Pheromone-processing carboxypeptidase kex1 (kex1) in Schizosaccharomyces pombe [O60123]

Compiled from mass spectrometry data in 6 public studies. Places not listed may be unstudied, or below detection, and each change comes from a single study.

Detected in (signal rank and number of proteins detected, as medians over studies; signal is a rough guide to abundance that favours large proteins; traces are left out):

cultured cells  no. 1200 of 2400 (4 studies, 640 to 1500)

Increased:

Schizosaccharomyces pombe whole-cell lysates; phosphate-free medium for 4 h vs before starvation: 1.5x
Schizosaccharomyces pombe whole-cell lysates; phosphate-free medium for 8 h vs before starvation: 2.1x
Schizosaccharomyces pombe whole-cell lysates; phosphate-free medium for 12 h vs before starvation: 2.6x
Schizosaccharomyces pombe whole-cell lysates; phosphate-free medium for 24 h vs before starvation: 3.2x
culture medium of Schizosaccharomyces pombe cells grown in defined synthetic medium for 12 h; phosphate starvation for 12 h vs phosphate-replete medium: 3.4x (n=3)